Lipid species in NIST SRM 1950 pooled human plasma, positive-ion LC-MS

NIST SRM 1950 is a certified reference plasma pooled from 100 fasting donors, prepared with lithium heparin as anticoagulant and widely used to benchmark metabolomics and lipidomics methods. Its lipids were extracted in one solvent phase and profiled by reversed-phase UHPLC coupled to a QTOF mass spectrometer in positive ion mode. Species names use a slash for known chain positions and an underscore where positions are unresolved; O- and P- mark ether and plasmalogen lipids.

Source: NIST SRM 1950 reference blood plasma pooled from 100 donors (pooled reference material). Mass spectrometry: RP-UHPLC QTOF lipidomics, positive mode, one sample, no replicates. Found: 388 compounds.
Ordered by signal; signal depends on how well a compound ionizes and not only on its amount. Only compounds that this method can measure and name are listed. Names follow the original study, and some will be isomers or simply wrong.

1. PC 16:0/18:2
2. PC 18:0/18:2
3. PC 16:0/18:1
4. PC 16:0/20:4
5. TG 16:0_18:1_18:1
6. TG 16:0_18:1_18:2
7. TG 50:2
8. TG 54:4
9. PC 18:0/20:4
10. PC 16:0/22:6
11. SM 18:1;O2/16:0
12. TG 16:0_18:2_18:2
13. TG 16:0_18:0_18:1
14. TG 54:5
15. PC 18:1/18:2
16. TG 52:5
17. PC 38:3
18. SM 18:1;O2/24:1
19. SM 42:2;O2
20. LPC 16:0/0:0
21. TG 56:6
22. PC 18:0_18:1
23. TG 50:3
24. PC 38:5
25. TG 54:6
26. TG 18:0_18:1_18:2
27. TG 54:2
28. SM 40:1;O2
29. PC 18:0_20:3
30. LPC 16:0
31. LPC 18:0/0:0
32. PC 18:1/18:1
33. TG 48:1
34. PC 18:0/22:6
35. SM 42:3;O2
36. TG 52:1
37. TG 54:7
38. PC 18:2/18:2
39. TG 48:2
40. SM 42:1;O2
41. SM 18:1;O2/24:0
42. TG 56:7
43. PC 18:0/20:5
44. PC 16:0_16:1
45. CE 18:2
46. TG 56:5
47. SM 18:1;O2/18:0
48. TG 50:4
49. SM 18:2;O2/22:0
50. LPC 18:2/0:0
51. PC 16:0/16:0
52. PC 18:1_20:4
53. PC O-16:0_20:4
54. LPC 18:1/0:0
55. TG 18:1_18:1_18:1
56. TG 50:0
57. TG 14:0_16:0_18:0
58. PC O-16:1_20:4 or PC P-16:0_20:4
59. PC 16:0/20:5
60. PC 36:4
61. TG 53:4
62. LPC 0:0/18:0
63. PC O-18:1_20:4 or PC P-18:0_20:4
64. SM 41:1;O2
65. SM 18:1;O2/23:0
66. TG 56:8
67. LPC 0:0/18:1
68. SM 18:2;O2/16:0
69. SM 38:1;O2
70. TG 51:2
71. LPC 18:2
72. PC 18:0/22:5
73. TG 53:3
74. TG 52:4
75. TG 53:2
76. PC 16:0/22:4
77. PC O-38:5 or PC P-38:4
78. PC O-16:1_18:2 or PC P-16:0_18:2
79. TG 48:3
80. PC 18:2/20:4
81. SM 18:2;O2/18:0
82. TG 51:3
83. TG 52:6
84. TG 54:1
85. SM 19:1;O2/22:1
86. SM 18:2;O2/23:0
87. TG 46:1
88. PC O-18:0/20:4
89. PC 18:1/20:3
90. LPC 20:4
91. TG 56:4
92. TG 51:1
93. SM 18:1;O2/14:0
94. TG 58:8
95. PC O-34:2 or PC P-34:1
96. PC 16:1_18:2
97. TG 49:1
98. PC 16:0/18:3
99. SM 18:0;O2/16:0
100. PC 14:0_16:0
101. CE 20:4
102. SM 42:4;O2
103. SM 18:2;O2/20:0
104. PC 18:1/20:1
105. TG 50:5
106. PC 18:0/22:4
107. PC 38:4
108. TG 58:7
109. PC 16:3_18:0
110. PC 40:5
111. SM 18:1;O2/22:1
112. PC O-36:3 or PC P-36:2
113. PC O-34:1 or PC P-34:0
114. SM 18:0;O2/22:0
115. PE O-18:1_20:4
116. CE 18:1
117. SM 39:1;O2
118. PC 16:0_20:3
119. PC 40:7
120. PC O-18:1_18:2 or PC P-18:0_18:2
121. TG 46:2
122. TG 52:0
123. PC 38:6
124. TG 49:2
125. PC O-16:1_22:5 or PC P-16:0_22:5
126. TG 46:0
127. SM 18:1;O2/15:0
128. HexCer 42:2;O2
129. TG 58:9
130. PC O-38:4 or PC P-38:3
131. PC 18:0_16:0
132. TG 58:6
133. PC 14:0_18:2
134. TG 56:3
135. PC O-38:6 or PC P-38:5
136. PE 18:0/20:4
137. PC 18:1/22:6
138. TG 45:1
139. PC O-16:1_18:1 or PC P-16:0_18:1
140. PC O-22:1_20:4 or PC P-22:0_20:4
141. PC O-36:4 or PC P-36:3
142. TG 48:4
143. LPC 20:3
144. PC O-40:6 or PC P-40:5
145. TG 51:4
146. TG 49:3
147. TG 56:9
148. PC O-24:1_20:4 or PC P-24:0_20:4
149. TG 54:8
150. PC 40:6
151. PE O-16:1_20:4 or PE P-16:0_20:4
152. PC O-16:0/16:0
153. PC O-36:1 or PC P-36:0
154. PC 37:3
155. PC O-18:0_18:2
156. SM 18:1;O2/17:0
157. PE O-18:2_20:4
158. PC O-32:1 or PC P-32:0
159. PC O-24:2_20:4 or PC P-24:1_20:4
160. PC 16:1/20:4
161. TG 47:1
162. DG 36:3
163. TG 56:2
164. TG 44:1
165. SM 18:2;O2/25:0
166. DG 34:2
167. LPC 16:1
168. SM 18:1;O2/18:1
169. DG 36:4
170. PC 35:3
171. SM 18:2;O2/22:1
172. PC O-40:5 or PC P-40:4
173. PC O-20:1_20:4 or PC P-20:0_20:4
174. TG 48:5
175. PE 18:0/18:2
176. SM 18:0;O2/18:0
177. PC O-37:5 or PC P-37:4
178. PC O-20:0_20:4
179. TG 53:5
180. TG 44:0
181. PE O-18:1_18:2
182. TG 53:1
183. PC O-40:7 or PC P-40:6
184. TG 49:0
185. PE O-18:1_22:6
186. DG 34:3
187. HexCer 18:1;O2/24:0
188. PC 39:6
189. PE O-16:1_22:6
190. SM 18:0;O2/24:1
191. PC 14:0_20:4
192. TG 46:3
193. PC O-18:0_20:3
194. TG 51:5
195. PC O-37:4 or PC P-37:3
196. SM 40:3;O2
197. SM 18:2;O2/24:2
198. PE 16:0/20:4
199. PC 37:2
200. PC O-36:5 or PC P-36:4
201. PC 18:1_22:5
202. PE 16:0/22:6
203. TG 44:2
204. SM 18:1;O2/25:0
205. PC 20:4_20:4
206. PE O-16:1_18:2
207. LPC 22:6
208. PC 30:1
209. HexCer 18:1;O2/22:0
210. PC 34:3
211. CE 18:3
212. CE 20:3
213. TG 42:1
214. PE 16:0/18:2
215. LPC O-16:0
216. PC O-18:1_18:1 or PC P-18:0_18:1
217. PC O-35:3 or PC P-35:2
218. TG 58:3
219. SM 34:1;O2
220. PE O-18:1_20:3
221. TG 42:0
222. PC 39:5
223. PE O-38:6
224. PE 16:0/18:1
225. DG 18:1_18:1
226. LPC O-16:1 or LPC P-16:0
227. CAR 18:1
228. PE 18:0/22:6
229. SM 18:1;O2/19:0
230. PC O-36:6 or PC P-36:5
231. PC O-42:4
232. CAR 2:0
233. TG 51:0
234. TG 55:3
235. PC 31:0
236. PC 18:0/20:1
237. PC O-36:2 or PC P-36:1
238. SM 18:2;O2/18:1
239. PC 18:2/18:3
240. DG 32:1
241. PE 18:1/20:4
242. TG 55:6
243. PC 20:3_20:4
244. PE O-18:0_20:4
245. DG 34:1
246. SM 19:1;O2/16:0
247. LPC 0:0/17:0
248. PC 39:4
249. LPC O-18:1 or LPC P-18:0
250. PC O-40:8 or PC P-40:7
251. LPC 17:0/0:0
252. PC O-22:2_20:4 or PC P-22:1_20:4
253. LPC 18:3
254. PE 18:1/18:2
255. TG 42:2
256. TG 47:2
257. PC 40:4
258. SM 18:0;O2/20:0
259. SM 18:2;O2/14:0
260. CAR 10:0
261. TG 50:6
262. PC O-38:8 or PC P-38:7
263. PC 40:3
264. PC 20:0_20:2
265. PE O-18:1_22:5
266. DG 38:5
267. SM 43:1;O2
268. PE O-36:4
269. DG 36:5
270. PC 31:1
271. TG 58:4
272. LPC 20:5
273. TG 58:2
274. PC 42:8
275. SM 18:1;O2/26:1
276. LPC 14:0
277. HexCer 18:1;O2/23:0
278. PE O-38:5
279. CAR 10:1
280. PE 18:0/18:1
281. LPE 20:4
282. TG 54:0
283. PC 37:6
284. SM 37:1;O2
285. CE 20:5
286. PE O-18:2_22:6
287. SM 36:3;O2
288. PC O-34:0
289. CE 16:0
290. PE O-18:2_18:2
291. LPC O-18:0
292. PC 18:2_20:5
293. TG 44:3
294. PC 16:1_22:6
295. PC O-46:6 or PC P-46:5
296. LPE 18:0/0:0
297. PC O-44:6 or PC P-44:5
298. TG 47:0
299. PC 42:10
300. PE O-40:5
301. PC 14:0_22:6
302. TG 40:1
303. PE O-18:1_18:1
304. CAR 8:1
305. TG 48:0
306. HexCer 18:1;O2/16:0
307. PC 18:0/18:0
308. PC O-46:7 or PC P-46:6
309. PC 42:5
310. TG 58:5
311. PE O-42:7
312. TG 46:4
313. TG 40:0
314. CAR 12:1
315. PC O-46:5 or PC P-46:4
316. LPE 18:2/0:0
317. LPC 22:5/0:0
318. TG 40:2
319. PE 40:5
320. PE O-20:1_18:2
321. PE 36:2
322. LPC 15:0/0:0
323. PC 28:0
324. PE O-20:1_20:4
325. PC O-44:4 or PC P-44:3
326. PC 19:0_18:1
327. PC O-30:0
328. LPC 20:2/0:0
329. CAR 8:0
330. CAR 16:0
331. PC O-30:1 or PC P-30:0
332. CE 22:6
333. TG 38:1
334. PC 38:7
335. LPC 20:0/0:0
336. LPC 20:1/0:0
337. LPE 0:0/18:2
338. LPE 22:6
339. CAR 14:1
340. CE 16:1
341. LPE 18:1/0:0
342. PE O-16:1_20:5
343. LPC 0:0/20:2
344. LPC 0:0/22:5
345. PC O-43:2 or PC P-43:1
346. SM 18:1;O2/12:0
347. PC O-42:8 or PC P-42:7
348. DG 38:4
349. SM 18:1;O2/26:0
350. PE 40:9
351. LPC 22:4/0:0
352. LPE 16:0/0:0
353. PC O-39:8 or PC P-39:7
354. PE O-42:6
355. SM 18:0;O2/14:0
356. PC 42:4
357. CAR 14:2
358. LPE 0:0/18:1
359. LPC 22:4
360. LPC 0:0/15:0
361. PC O-42:7 or PC P-42:6
362. PE 36:5
363. LPE 0:0/16:0
364. LPC 24:0
365. LPE O-18:1 or LPE P-18:0
366. LPC 0:0/20:1
367. CE 22:5
368. PC O-46:8 or PC P-46:7
369. CE 22:4
370. CAR 11:1
371. CAR 13:1
372. PC 29:0
373. TG 36:0
374. LPC 0:0/20:0
375. LPE O-16:1 or LPE P-16:0
376. LPE 0:0/18:0
377. CAR 16:1
378. CAR 11:0
379. CAR 9:0
380. LPE 22:5
381. CAR 4:0
382. CAR 5:0
383. CAR 9:1
384. CAR 6:0
385. CAR 12:0
386. LPE O-18:2 or LPE P-18:1
387. PC 26:0
388. TG 38:0

Palmitoyl-linoleoyl phosphatidylcholine is the strongest signal. Triglycerides built from palmitate, oleate and linoleate follow several other phosphatidylcholines, alongside sphingomyelins with 16:0 and 24:1 chains. Because ionization efficiency varies by class, cholesteryl esters appear lower than their true plasma abundance.